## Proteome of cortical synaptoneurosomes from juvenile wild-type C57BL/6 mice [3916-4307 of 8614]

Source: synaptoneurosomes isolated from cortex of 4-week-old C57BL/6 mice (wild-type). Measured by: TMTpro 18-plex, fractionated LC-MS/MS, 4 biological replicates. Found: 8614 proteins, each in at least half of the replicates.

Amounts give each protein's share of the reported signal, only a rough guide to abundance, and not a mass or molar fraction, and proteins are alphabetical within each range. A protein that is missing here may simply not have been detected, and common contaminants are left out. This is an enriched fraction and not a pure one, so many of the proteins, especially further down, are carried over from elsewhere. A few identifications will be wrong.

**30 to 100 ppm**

| symbol | protein name | annotated in |
| --- | --- | --- |
| 1500009L16Rik | Overexpressed in colon carcinoma 1 protein homolog |  |
| Abca3 | Phospholipid-transporting ATPase ABCA3 | endosome and multivesicular body membrane |
| Abcb10 | ATP-binding cassette sub-family B member 10, mitochondrial | mitochondrion |
| Abhd14b | Putative protein-lysine deacylase ABHD14B | cytoplasm and nucleus |
| Abhd3 | Phospholipase ABHD3 | membrane |
| Abhd4 | (Lyso)-N-acylphosphatidylethanolamine lipase |  |
| Acad11 | Acyl-CoA dehydrogenase family member 11 | peroxisome and mitochondrion |
| Acan | Aggrecan core protein | secreted and extracellular space |
| Acbd3 | Golgi resident protein GCP60 | Golgi and mitochondrion |
| Acot1 | Acyl-coenzyme A thioesterase 1 | cytoplasm and cytosol |
| Acp6 | Lysophosphatidic acid phosphatase type 6 | mitochondrion |
| Adss1 | Adenylosuccinate synthetase isozyme 1 | cytoplasm and membrane |
| Agpat1 | 1-acyl-sn-glycerol-3-phosphate acyltransferase alpha | endoplasmic reticulum |
| Akap6 | A-kinase anchor protein 6 |  |
| Alg5 | Dolichyl-phosphate beta-glucosyltransferase | endoplasmic reticulum |
| Amfr | E3 ubiquitin-protein ligase AMFR | endoplasmic reticulum |
| Angel2 | Protein angel homolog 2 |  |
| Ankrd27 | Ankyrin repeat domain-containing protein 27 | early endosome and late endosome |
| Ano6 | Anoctamin-6 | cell membrane |
| Ap1s1 | AP-1 complex subunit sigma-1A | Golgi and cytoplasmic vesicle membrane |
| Apip | Methylthioribulose-1-phosphate dehydratase | cytoplasm |
| Apoa1 | Apolipoprotein A-I | secreted |
| Aqr | RNA helicase aquarius | nucleus and nucleoplasm |
| Arap1 | Arf-GAP with Rho-GAP domain, ANK repeat and PH domain-containing protein 1 | cytoplasm and Golgi |
| Arf4 | ADP-ribosylation factor 4 | Golgi and membrane |
| Arhgdib | Rho GDP-dissociation inhibitor 2 | cytoplasm and cytosol |
| Arid1b | AT-rich interactive domain-containing protein 1B | nucleus |
| Armh3 | Armadillo-like helical domain-containing protein 3 | Golgi and cytoplasm |
| Arpc1b | Actin-related protein 2/3 complex subunit 1B | cytoplasm and cytoskeleton |
| Asph | Aspartyl/asparaginyl beta-hydroxylase | endoplasmic reticulum and sarcoplasmic reticulum membrane |
| Asphd1 | Aspartate beta-hydroxylase domain-containing protein 1 | membrane |
| Atp5f1d | ATP synthase F(1) complex subunit delta, mitochondrial | mitochondrion |
| Baalc | Brain and acute leukemia cytoplasmic protein | cytoplasm and synapse |
| Bace1 | Beta-secretase 1 | cell membrane and Golgi |
| Baiap3 | BAI1-associated protein 3 | cytoplasm and cytosol |
| Bbs1 | BBSome complex member BBS1 | cell projection and cilium membrane |
| Bbs7 | BBSome complex member BBS7 | cell projection and cilium membrane |
| Bcam | Basal cell adhesion molecule | cell membrane |
| Bckdhb | 2-oxoisovalerate dehydrogenase subunit beta, mitochondrial | mitochondrion |
| Bnip2 | BCL2/adenovirus E1B 19 kDa protein-interacting protein 2 | cytoplasm and perinuclear region |
| Brcc3 | Lys-63-specific deubiquitinase BRCC36 | nucleus and cytoplasm |
| Btbd10 | BTB/POZ domain-containing protein 10 | nucleus and cytoplasm |
| C1ql3 | Complement C1q-like protein 3 | secreted |
| C1qtnf4 | Complement C1q tumor necrosis factor-related protein 4 | secreted |
| C9orf72 | Guanine nucleotide exchange factor C9orf72 homolog | nucleus and cytoplasm |
| Cacnb2 | Voltage-dependent L-type calcium channel subunit beta-2 | cell membrane and sarcolemma |
| Capn7 | Calpain-7 | nucleus |
| Cars2 | Probable cysteine--tRNA ligase, mitochondrial | mitochondrion |
| Casp3 | Caspase-3 | cytoplasm |
| Ccdc124 | Coiled-coil domain-containing protein 124 | cytoplasm and cytoskeleton |
| Ccdc51 | Mitochondrial potassium channel | mitochondrion |
| Ccsap | Centriole, cilia and spindle-associated protein | cytoplasm and cytoskeleton |
| Cd2ap | CD2-associated protein | cytoplasm and cytoskeleton |
| Cd34 | Hematopoietic progenitor cell antigen CD34 | membrane |
| Cd9 | CD9 antigen | cell membrane and membrane |
| Cdc23 | Cell division cycle protein 23 homolog |  |
| Cdc26 | Anaphase-promoting complex subunit CDC26 | nucleus |
| Cdc40 | Pre-mRNA-processing factor 17 | nucleus |
| Cdh4 | Cadherin-4 | cell membrane |
| Cdk5rap3 | CDK5 regulatory subunit-associated protein 3 | endoplasmic reticulum and cytoplasm |
| Chd3 | Chromodomain helicase DNA binding protein 3 |  |
| Cherp | Calcium homeostasis endoplasmic reticulum protein | cytoplasm and perinuclear region |
| Chmp3 | Charged multivesicular body protein 3 | cytoplasm and cytosol |
| Clvs2 | Clavesin-2 | Golgi and early endosome membrane |
| Cmtr1 | Cap-specific mRNA (nucleoside-2'-O-)-methyltransferase 1 | nucleus |
| Cnot10 | CCR4-NOT transcription complex subunit 10 | cytoplasm and nucleus |
| Cnot4 | CCR4-NOT transcription complex subunit 4 | cytoplasm and nucleus |
| Cnpy3 | Protein canopy homolog 3 | endoplasmic reticulum |
| Cnst | Consortin | cell membrane and Golgi |
| Cntn5 | Contactin-5 | cell membrane |
| Cog6 | Conserved oligomeric Golgi complex subunit 6 | Golgi |
| Commd9 | COMM domain-containing protein 9 | nucleus and cytoplasmic vesicle |
| Comtd1 | Catechol O-methyltransferase domain-containing protein 1 | membrane |
| Cops7b | COP9 signalosome complex subunit 7b | cytoplasm and nucleus |
| Coq5 | 2-methoxy-6-polyprenyl-1,4-benzoquinol methylase, mitochondrial | mitochondrion |
| Cp | Ceruloplasmin | secreted |
| Cpeb2 | Cytoplasmic polyadenylation element-binding protein 2 | cytoplasm |
| Cpne8 | Copine-8 |  |
| Cpsf1 | Cleavage and polyadenylation specificity factor subunit 1 | nucleus and nucleoplasm |
| Csk | Tyrosine-protein kinase CSK | cytoplasm and cell membrane |
| Csnk1g1 | Casein kinase I isoform gamma-1 | cytoplasm |
| Ctbp2 | C-terminal-binding protein 2 | nucleus and synapse |
| Ctif | CBP80/20-dependent translation initiation factor | cytoplasm and perinuclear region |
| Ctps2 | CTP synthase 2 |  |
| Cttnbp2nl | CTTNBP2 N-terminal-like protein | cell projection and lamellipodium |
| Cuedc2 | CUE domain-containing protein 2 | cytoplasm and nucleus |
| Cuta | Protein CutA |  |
| Cygb | Cytoglobin | cytoplasm and nucleus |
| Cyp4f14 | Leukotriene-B4 omega-hydroxylase 3 | endoplasmic reticulum and microsome membrane |
| Cyth3 | Cytohesin-3 | cytoplasm and cytosol |
| Dact3 | Dapper homolog 3 |  |
| Dcun1d3 | DCN1-like protein 3 | cell membrane and cytoplasm |
| Dcxr | L-xylulose reductase | membrane and apical cell membrane |
| Ddi2 | Protein DDI1 homolog 2 | cytoplasm and cytosol |
| Ddr1 | Epithelial discoidin domain-containing receptor 1 | cell membrane |
| Dek | Protein DEK | nucleus |
| Dennd10 | DENN domain-containing protein 10 | late endosome |
| Dennd11 | DENN domain-containing protein 11 |  |
| Dhdh | Trans-1,2-dihydrobenzene-1,2-diol dehydrogenase |  |
| Dnal1 | Dynein axonemal light chain 1 | cytoplasm and cytoskeleton |
| Dnmt3a | DNA (cytosine-5)-methyltransferase 3A | nucleus and chromosome |
| Dop1a | Protein DOP1A | Golgi |
| Drg1 | Developmentally-regulated GTP-binding protein 1 | nucleus and cytoplasm |
| Dscaml1 | Cell adhesion molecule DSCAML1 | cell membrane and synapse |
| Dusp15 | Dual specificity protein phosphatase 15 | cell membrane |
| Dvl3 | Segment polarity protein dishevelled homolog DVL-3 | cytoplasm |
| Ece1 | Endothelin-converting enzyme 1 | cell membrane |
| Edc3 | Enhancer of mRNA-decapping protein 3 | cytoplasm and p-body |
| Edil3 | EGF-like repeat and discoidin I-like domain-containing protein 3 | secreted |
| Eepd1 | Endonuclease/exonuclease/phosphatase family domain-containing protein 1 |  |
| Eif2a | Eukaryotic translation initiation factor 2A |  |
| Eif2b4 | Translation initiation factor eIF2B subunit delta | cytoplasm and cytosol |
| Emc2 | ER membrane protein complex subunit 2 | endoplasmic reticulum |
| Eml5 | Echinoderm microtubule-associated protein-like 5 | cytoplasm and cytoskeleton |
| Endog | Endonuclease G, mitochondrial | mitochondrion |
| Ergic3 | Endoplasmic reticulum-Golgi intermediate compartment protein 3 | endoplasmic reticulum and Golgi |
| Erlin1 | Erlin-1 | endoplasmic reticulum |
| Etnk1 | Ethanolamine kinase 1 | cytoplasm |
| Extl3 | Exostosin-like 3 | endoplasmic reticulum and Golgi |
| Fah | Fumarylacetoacetase |  |
| Fam107a | Actin-associated protein FAM107A | nucleus and cytoplasm |
| Fam210b | Protein FAM210B, mitochondrial | mitochondrion |
| Fbxo42 | F-box only protein 42 |  |
| Fcho1 | F-BAR domain only protein 1 | membrane and clathrin-coated pit |
| Fer | Tyrosine-protein kinase Fer | cytoplasm and cytoskeleton |
| Ferry3 | FERRY endosomal RAB5 effector complex subunit 3 | cytoplasm and early endosome |
| Fga | Fibrinogen alpha chain | secreted |
| Fgd4 | FYVE, RhoGEF and PH domain-containing protein 4 | cytoplasm and cytoskeleton |
| Fgg | Fibrinogen gamma chain | secreted |
| Fhl2 | Four and a half LIM domains protein 2 | cytoplasm and nucleus |
| Fmo1 | Flavin-containing monooxygenase 1 | endoplasmic reticulum |
| Ftl1 | Ferritin light chain 1 | cytoplasm and cytoplasmic vesicle |
| Fto | Alpha-ketoglutarate-dependent dioxygenase FTO | nucleus and cytoplasm |
| G3bp1 | Ras GTPase-activating protein-binding protein 1 | cytoplasm and cytosol |
| Gan | Gigaxonin | cytoplasm and cytoskeleton |
| Gemin5 | Gem-associated protein 5 | nucleus and nucleoplasm |
| Ggct | Gamma-glutamylcyclotransferase |  |
| Gid8 | Glucose-induced degradation protein 8 homolog | cytoplasm and nucleus |
| Gigyf1 | GRB10-interacting GYF protein 1 |  |
| Glmn | Glomulin |  |
| Gmpr | GMP reductase 1 |  |
| Gng5 | Guanine nucleotide-binding protein G(I)/G(S)/G(O) subunit gamma-5 | cell membrane |
| Golm2 | Protein GOLM2 | membrane |
| Gprasp1 | G-protein coupled receptor-associated sorting protein 1 | cytoplasm |
| Gramd1a | Protein Aster-A | endoplasmic reticulum and cell membrane |
| Gramd4 | GRAM domain-containing protein 4 | mitochondrion and endoplasmic reticulum |
| Gsg1l | Germ cell-specific gene 1-like protein | cell membrane and synapse |
| Gspt2 | Eukaryotic peptide chain release factor GTP-binding subunit ERF3B | cytoplasm |
| Gtf3c5 | General transcription factor 3C polypeptide 5 | nucleus |
| Gtpbp4 | GTP-binding protein 4 | nucleus and nucleolus |
| Gyg1 | Glycogenin-1 | cytoplasm and nucleus |
| Hcn4 | Potassium/sodium hyperpolarization-activated cyclic nucleotide-gated channel 4 | cell membrane |
| Hdgfl2 | Hepatoma-derived growth factor-related protein 2 | cytoplasm and nucleus |
| Heatr1 | HEAT repeat-containing protein 1 |  |
| Hmg20a | High mobility group protein 20A | nucleus |
| Hpx | Hemopexin | secreted |
| Hs1bp3 | HCLS1-binding protein 3 |  |
| Hspa12b | Heat shock 70 kDa protein 12B |  |
| Ift81 | Intraflagellar transport protein 81 homolog | cell projection and cilium |
| Ikbkb | Inhibitor of nuclear factor kappa-B kinase subunit beta | cytoplasm and nucleus |
| Irs2 | Insulin receptor substrate 2 | cytoplasm and cytosol |
| Ist1 | IST1 homolog | cytoplasmic vesicle and cytoplasm |
| Itga3 | Integrin alpha-3 | cell membrane and cell projection |
| Jph4 | Junctophilin-4 | cell membrane and endoplasmic reticulum |
| Kbtbd2 | Kelch repeat and BTB domain-containing protein 2 |  |
| Kcnh1 | Voltage-gated delayed rectifier potassium channel KCNH1 | cell membrane and nucleus |
| Kcnip3 | Calsenilin | cytoplasm and cell membrane |
| Kcnt2 | Potassium channel subfamily T member 2 | cell membrane |
| Kctd4 | BTB/POZ domain-containing protein KCTD4 |  |
| Kdsr | 3-ketodihydrosphingosine reductase | endoplasmic reticulum |
| Kifc2 | Kinesin-like protein KIFC2 | cytoplasm and cytoskeleton |
| Ksr2 | Kinase suppressor of Ras 2 | cytoplasm and membrane |
| Kyat1 | Kynurenine--oxoglutarate transaminase 1 | cytoplasm and cytosol |
| Lamtor3 | Ragulator complex protein LAMTOR3 | late endosome membrane |
| Larp4b | La-related protein 4B | cytoplasm and cytosol |
| Larp6 | La-related protein 6 | cytoplasm and nucleus |
| Ldhd | Probable D-lactate dehydrogenase, mitochondrial | mitochondrion |
| Lemd2 | LEM domain-containing protein 2 | nucleus and cytoplasm |
| Lman1 | Protein ERGIC-53 | endoplasmic reticulum and Golgi |
| Lmbrd2 | G-protein coupled receptor-associated protein LMBRD2 | cell membrane |
| Lpcat4 | Lysophospholipid acyltransferase LPCAT4 | endoplasmic reticulum |
| Lpgat1 | Lysophosphatidylglycerol acyltransferase 1 |  |
| Lrfn3 | Leucine-rich repeat and fibronectin type-III domain-containing protein 3 | cell membrane and cell projection |
| Lrrc49 | Leucine-rich repeat-containing protein 49 | cytoplasm and cytoskeleton |
| Lrrc73 | Leucine-rich repeat-containing protein 73 |  |
| Lrtm2 | Leucine-rich repeat and transmembrane domain-containing protein 2 | membrane |
| Lsm14a | Protein LSM14 homolog A | cytoplasm and p-body |
| Lsm14b | Protein LSM14 homolog B | cytoplasm and cytoplasmic ribonucleoprotein granule |
| Lypla1 | Acyl-protein thioesterase 1 | cytoplasm and cell membrane |
| Lyrm4 | LYR motif-containing protein 4 | mitochondrion and nucleus |
| M6pr | Cation-dependent mannose-6-phosphate receptor | lysosome |
| Mad1l1 | Mitotic spindle assembly checkpoint protein MAD1 | nucleus and chromosome |
| Man2b1 | Lysosomal alpha-mannosidase | lysosome |
| Map6d1 | MAP6 domain-containing protein 1 | Golgi and cytoplasm |
| Marchf5 | E3 ubiquitin-protein ligase MARCHF5 | mitochondrion and endoplasmic reticulum |
| Megf9 | Multiple epidermal growth factor-like domains protein 9 | membrane |
| Mfap1b/Mfap1a | Microfibrillar-associated protein 1B | nucleus |
| Mien1 | Migration and invasion enhancer 1 | cytoplasm and cytosol |
| Miga1 | Mitoguardin 1 | mitochondrion |
| Mlst8 | Target of rapamycin complex subunit LST8 | lysosome and cytoplasm |
| Mob1b/Mob1a | MOB kinase activator 1B | cytoplasm and nucleus |
| Mob2 | MOB kinase activator 2 | nucleus and cytoplasm |
| Mrpl2 | Large ribosomal subunit protein uL2m | mitochondrion |
| Mrpl22 | Large ribosomal subunit protein uL22m | mitochondrion |
| Mrpl33 | Large ribosomal subunit protein bL33m | mitochondrion |
| Mrpl43 | Large ribosomal subunit protein mL43 | mitochondrion |
| Mrpl46 | Large ribosomal subunit protein mL46 | mitochondrion |
| Mrpl9 | Large ribosomal subunit protein bL9m | mitochondrion |
| Mrps11 | Small ribosomal subunit protein uS11m | mitochondrion |
| Mrps2 | Small ribosomal subunit protein uS2m | mitochondrion |
| Mrps31 | Small ribosomal subunit protein mS31 | mitochondrion |
| Mrps7 | Small ribosomal subunit protein uS7m | mitochondrion |
| Mrps9 | Small ribosomal subunit protein uS9m | mitochondrion |
| Mrs2 | Magnesium transporter MRS2 homolog, mitochondrial | mitochondrion |
| Mtif2 | Translation initiation factor IF-2, mitochondrial | mitochondrion |
| Mtmr10 | Myotubularin-related protein 10 |  |
| Mtmr12 | Myotubularin-related protein 12 | cytoplasm and sarcoplasmic reticulum |
| Myrip | Rab effector MyRIP | cytoplasm and perinuclear region |
| N4bp1 | NEDD4-binding protein 1 | cytoplasm and cytosol |
| N4bp3 | NEDD4-binding protein 3 | cytoplasmic vesicle and cell projection |
| Naa50 | N-alpha-acetyltransferase 50 | cytoplasm and nucleus |
| Nap1l5 | Nucleosome assembly protein 1-like 5 | nucleus |
| Naprt | Nicotinate phosphoribosyltransferase | cytoplasm and cytosol |
| Ncbp1 | Nuclear cap-binding protein subunit 1 | nucleus and cytoplasm |
| Nckap1l | Nck-associated protein 1-like | membrane and cytoplasm |
| Ncstn | Nicastrin | membrane and cytoplasmic vesicle membrane |
| Ndufaf1 | Complex I intermediate-associated protein 30, mitochondrial | mitochondrion |
| Nemf | Ribosome quality control complex subunit NEMF | cytoplasm and cytosol |
| Nfu1 | NFU1 iron-sulfur cluster scaffold homolog, mitochondrial | mitochondrion and cytoplasm |
| Nme7 | Nucleoside diphosphate kinase homolog 7 | cytoplasm and cytoskeleton |
| Nqo2 | Ribosyldihydronicotinamide dehydrogenase [quinone] | cytoplasm |
| Nrip2 | Nuclear receptor-interacting protein 2 | nucleus |
| Nrn1 | Neuritin | cell membrane and synapse |
| Nsg1 | Neuronal vesicle trafficking-associated protein 1 | membrane and Golgi |
| Nsun2 | RNA cytosine C(5)-methyltransferase NSUN2 | nucleus and nucleolus |
| Nt5c3b | 7-methylguanosine phosphate-specific 5'-nucleotidase | cytoplasm |
| Nt5m | 5'(3')-deoxyribonucleotidase, mitochondrial | mitochondrion |
| Ntng2 | Netrin-G2 | cell membrane |
| Nub1 | NEDD8 ultimate buster 1 | nucleus |
| Nudt5 | ADP-sugar pyrophosphatase | nucleus |
| Ociad2 | OCIA domain-containing protein 2 | endosome and mitochondrion |
| Olfm3 | Noelin-3 | secreted and synapse |
| Opalin | Opalin | cell membrane |
| Osbpl3 | Oxysterol-binding protein-related protein 3 | endoplasmic reticulum and cytoplasm |
| P4ha1 | Prolyl 4-hydroxylase subunit alpha-1 | endoplasmic reticulum |
| Paox | Peroxisomal N(1)-acetyl-spermine/spermidine oxidase | peroxisome and cytoplasm |
| Pars2 | Probable proline--tRNA ligase, mitochondrial | mitochondrion |
| Pcbp3 | Poly(rC)-binding protein 3 | cytoplasm |
| Pcdh8 | Protocadherin-8 | cell membrane and cell projection |
| Pdcl3 | Phosducin-like protein 3 | cytoplasm and perinuclear region |
| Pde8b | Phosphodiesterase |  |
| Pdlim1 | PDZ and LIM domain protein 1 | cytoplasm and cytoskeleton |
| Pex11b | Peroxisomal membrane protein 11B | peroxisome |
| Phactr3 | Phosphatase and actin regulator 3 | nucleus |
| Phlpp1 | PH domain leucine-rich repeat-containing protein phosphatase 1 | cytoplasm and membrane |
| Pi4kb | Phosphatidylinositol 4-kinase beta | endomembrane system and mitochondrion |
| Pigk | GPI-anchor transamidase | endoplasmic reticulum |
| Pkia | cAMP-dependent protein kinase inhibitor alpha |  |
| Plekhg5 | Pleckstrin homology domain-containing family G member 5 | cytoplasm and perinuclear region |
| Plekho2 | Pleckstrin homology domain-containing family O member 2 |  |
| Plppr1 | Phospholipid phosphatase-related protein type 1 | cell membrane and cell projection |
| Pnpo | Pyridoxine-5'-phosphate oxidase |  |
| Pogz | Pogo transposable element with ZNF domain | nucleus and chromosome |
| Poldip3 | Polymerase delta-interacting protein 3 | nucleus and cytoplasm |
| Ppcs | Phosphopantothenate--cysteine ligase |  |
| Ppp2r2d | Serine/threonine-protein phosphatase 2A 55 kDa regulatory subunit B delta isoform | cytoplasm |
| Prelid3a | PRELI domain containing protein 3A | mitochondrion |
| Prkag1 | 5'-AMP-activated protein kinase subunit gamma-1 |  |
| Prpf4 | U4/U6 small nuclear ribonucleoprotein Prp4 | nucleus |
| Prph | Peripherin | cytoplasm and cytoskeleton |
| Prrt1 | Proline-rich transmembrane protein 1 | cell membrane and synapse |
| Prune2 | Protein prune homolog 2 | cytoplasm |
| Psme4 | Proteasome activator complex subunit 4 | cytoplasm and cytosol |
| Psmg1 | Proteasome assembly chaperone 1 | cytoplasm and endoplasmic reticulum |
| Psph | Phosphoserine phosphatase | cytoplasm and cytosol |
| Ptbp1 | Polypyrimidine tract-binding protein 1 | nucleus |
| Ptk7 | Inactive tyrosine-protein kinase 7 | membrane and cell junction |
| Ptn | Pleiotrophin | secreted |
| Ptprr | Receptor-type tyrosine-protein phosphatase R | cell membrane and cytoplasm |
| Ptrh2 | Peptidyl-tRNA hydrolase 2, mitochondrial | mitochondrion |
| Rab30 | Ras-related protein Rab-30 | membrane and Golgi |
| Rab33b | Ras-related protein Rab-33B | Golgi and preautophagosomal structure membrane |
| Rab9a | Ras-related protein Rab-9A | cell membrane and endoplasmic reticulum |
| Rabep2 | Rab GTPase-binding effector protein 2 | cytoplasm and early endosome |
| Rabl3 | Rab-like protein 3 |  |
| Rai1 | Retinoic acid-induced protein 1 | cytoplasm and nucleus |
| Ranbp3 | Ran-binding protein 3 | cytoplasm and nucleus |
| Rapgefl1 | Rap guanine nucleotide exchange factor-like 1 |  |
| Rasgef1a | RasGEF domain family, member 1A |  |
| Rbbp6 | E3 ubiquitin-protein ligase RBBP6 | nucleus and nucleolus |
| Rbm10 | RNA-binding protein 10 | nucleus |
| Rem2 | GTP-binding protein REM 2 | cell membrane |
| Rftn1 | Raftlin | cell membrane and cytoplasm |
| Rgs8 | Regulator of G-protein signaling 8 | cell membrane and membrane |
| Rnf40 | E3 ubiquitin-protein ligase BRE1B | nucleus |
| Rpa1 | Replication protein A 70 kDa DNA-binding subunit | nucleus and pml body |
| Rpl14 | Large ribosomal subunit protein eL14 | cytoplasm |
| Rpl24 | Large ribosomal subunit protein eL24 | cytoplasm |
| Rps6ka3 | Ribosomal protein S6 kinase alpha-3 | nucleus and cytoplasm |
| Rps6ka5 | Ribosomal protein S6 kinase alpha-5 | nucleus |
| Rps6kb1 | Ribosomal protein S6 kinase beta-1 | cytoplasm and synapse |
| Rsl1d1 | Ribosomal L1 domain-containing protein 1 | nucleus and nucleolus |
| Rtn4rl2 | Reticulon-4 receptor-like 2 | cell membrane and membrane raft |
| Sae1 | SUMO-activating enzyme subunit 1 | nucleus |
| Scaper | S phase cyclin A-associated protein in the ER |  |
| Scg5 | Neuroendocrine protein 7B2 | secreted |
| Sco1 | Protein SCO1 homolog, mitochondrial | mitochondrion |
| Sco2 | Protein SCO2 homolog, mitochondrial | mitochondrion |
| Sdc3 | Syndecan-3 | cell membrane |
| Sec11a | Signal peptidase complex catalytic subunit SEC11A | endoplasmic reticulum |
| Sec11c | Signal peptidase complex catalytic subunit SEC11C | endoplasmic reticulum |
| Sema4b | Semaphorin-4B | membrane |
| Serpinc1 | Antithrombin-III | secreted and extracellular space |
| Set | Protein SET | cytoplasm and cytosol |
| Sf1 | Splicing factor 1 | nucleus |
| Sh3bp4 | SH3 domain-binding protein 4 | membrane and clathrin-coated pit |
| Skic8 | Superkiller complex protein 8 | nucleus and cytoplasm |
| Slc18a3 | Vesicular acetylcholine transporter | cytoplasmic vesicle and secretory vesicle |
| Slc25a13 | Electrogenic aspartate/glutamate antiporter SLC25A13, mitochondrial | mitochondrion |
| Slc25a14 | Brain mitochondrial carrier protein 1 | mitochondrion |
| Slc25a19 | Mitochondrial thiamine pyrophosphate carrier | mitochondrion |
| Slc25a29 | Mitochondrial basic amino acids transporter | mitochondrion |
| Slc25a40 | Mitochondrial glutathione transporter SLC25A40 | mitochondrion |
| Slc25a44 | Solute carrier family 25 member 44 | mitochondrion |
| Slc2a1 | Solute carrier family 2, facilitated glucose transporter member 1 | cell membrane and photoreceptor inner segment |
| Slc6a9 | Sodium- and chloride-dependent glycine transporter 1 | cell membrane |
| Slco1c1 | Solute carrier organic anion transporter family member 1C1 | cell membrane |
| Slitrk3 | SLIT and NTRK-like protein 3 | membrane |
| Smpd2 | Sphingomyelin phosphodiesterase 2 | cell membrane |
| Smpd4 | Sphingomyelin phosphodiesterase 4 | endoplasmic reticulum and Golgi |
| Snrpb2 | U2 small nuclear ribonucleoprotein B'' | nucleus |
| Srsf3 | Serine/arginine-rich splicing factor 3 | nucleus and cytoplasm |
| Srsf6 | Serine/arginine-rich splicing factor 6 | nucleus |
| Ssr1 | Translocon-associated protein subunit alpha | endoplasmic reticulum |
| Sst | Somatostatin | secreted |
| St8sia3 | Alpha-N-acetylneuraminate alpha-2,8-sialyltransferase ST8SIA3 | Golgi |
| Stau1 | Double-stranded RNA-binding protein Staufen homolog 1 | cytoplasm and rough endoplasmic reticulum |
| Steap3 | Metalloreductase STEAP3 | endosome membrane |
| Stk25 | Serine/threonine-protein kinase 25 | cytoplasm and Golgi |
| Stmn2 | Stathmin-2 | cytoplasm and perinuclear region |
| Sv2c | Synaptic vesicle glycoprotein 2C | cytoplasmic vesicle and secretory vesicle |
| Sympk | Symplekin | cytoplasm and cytoskeleton |
| Tagln | Transgelin | cytoplasm |
| Tango2 | Transport and Golgi organization 2 homolog | cytoplasm and mitochondrion |
| Tbc1d1 | TBC1 domain family member 1 | nucleus |
| Tbc1d10a | TBC1 domain family member 10A | cell projection and microvillus |
| Tbc1d22a | TBC1 domain family member 22A |  |
| Tbc1d23 | TBC1 domain family member 23 | Golgi and cytoplasmic vesicle |
| Tgm2 | Protein-glutamine gamma-glutamyltransferase 2 | cytoplasm and cytosol |
| Tk2 | Thymidine kinase 2, mitochondrial | mitochondrion |
| Tmed10 | Transmembrane emp24 domain-containing protein 10 | endoplasmic reticulum and Golgi |
| Tmeff1 | Tomoregulin-1 | cell membrane |
| Tmem143 | Transmembrane protein 143 | membrane |
| Tmem33 | Transmembrane protein 33 | endoplasmic reticulum and melanosome |
| Tmem35a | Novel acetylcholine receptor chaperone | peroxisome and cytoplasmic vesicle |
| Tmf1 | TATA element modulatory factor | cytoplasm and nucleus |
| Top3b | DNA topoisomerase 3-beta-1 |  |
| Trak1 | Trafficking kinesin-binding protein 1 | cytoplasm and nucleus |
| Trpc4 | Short transient receptor potential channel 4 | cell membrane |
| Ttc9 | Tetratricopeptide repeat protein 9A |  |
| Tubgcp6 | Gamma-tubulin complex component 6 | cytoplasm and cytoskeleton |
| Txn2 | Thioredoxin, mitochondrial | mitochondrion |
| Txndc9 | Thioredoxin domain-containing protein 9 | cytoplasm and nucleus |
| Ube2i | SUMO-conjugating enzyme UBC9 | nucleus and cytoplasm |
| Ubl3 | Ubiquitin-like protein 3 | cell membrane |
| Ubtd2 | Ubiquitin domain-containing protein 2 | cytoplasm |
| Uevld | Ubiquitin-conjugating enzyme E2 variant 3 |  |
| Ufm1 | Ubiquitin-fold modifier 1 | nucleus and cytoplasm |
| Ugt8 | 2-hydroxyacylsphingosine 1-beta-galactosyltransferase | membrane and endoplasmic reticulum |
| Ulk2 | Serine/threonine-protein kinase ULK2 | cytoplasmic vesicle membrane |
| Umps | Uridine 5'-monophosphate synthase |  |
| Uqcc2 | Ubiquinol-cytochrome c reductase complex assembly factor 2 | mitochondrion |
| Use1 | Vesicle transport protein USE1 | endoplasmic reticulum |
| Vps25 | Vacuolar protein-sorting-associated protein 25 | cytoplasm and endosome membrane |
| Vps26c | Vacuolar protein sorting-associated protein 26C | endosome |
| Washc1 | WASH complex subunit 1 | early endosome membrane and recycling endosome membrane |
| Wdr45b | WD repeat domain phosphoinositide-interacting protein 3 | preautophagosomal structure and lysosome |
| Wdr54 | WD repeat-containing protein 54 | vesicle and cytoplasm |
| Wdr59 | GATOR2 complex protein WDR59 | lysosome |
| Wdr6 | tRNA (34-2'-O)-methyltransferase regulator WDR6 | cytoplasm |
| Wnk3 | Serine/threonine-protein kinase WNK3 | cytoplasm |
| Wwp2 | NEDD4-like E3 ubiquitin-protein ligase WWP2 | nucleus |
| Xpnpep3 | Xaa-Pro aminopeptidase 3 | mitochondrion and cytoplasm |
| Xrn2 | 5'-3' exoribonuclease 2 | nucleus and nucleolus |
| Ythdf3 | YTH domain-containing family protein 3 | cytoplasm and cytosol |
| Zc3h14 | Zinc finger CCCH domain-containing protein 14 | nucleus |
| Zc3h4 | Zinc finger CCCH domain-containing protein 4 | chromosome |
| Znf365 | Protein ZNF365 | cytoplasm and cytoskeleton |
| Zpr1 | Zinc finger protein ZPR1 | nucleus and cytoplasm |
| Zranb2 | Zinc finger Ran-binding domain-containing protein 2 | nucleus |
| Zswim8 | Zinc finger SWIM domain-containing protein 8 | cytoplasm and cytosol |
| Zwint | Outer kinetochore KNL1 complex subunit ZWINT | nucleus and chromosome |